Title: Oryza sativa LOC_Os12g40830 (pyridoxal kinase)

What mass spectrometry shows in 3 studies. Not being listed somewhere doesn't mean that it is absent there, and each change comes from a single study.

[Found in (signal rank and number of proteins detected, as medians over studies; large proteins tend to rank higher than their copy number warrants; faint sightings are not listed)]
- leaf (Oryza sativa with Magnaporthe oryzae)  #690 of 2300 (1 study)
- leaf  #1300 of 4500 (2 studies, 800 to 1800)
- seedling  #1700 of 4200 (1 study)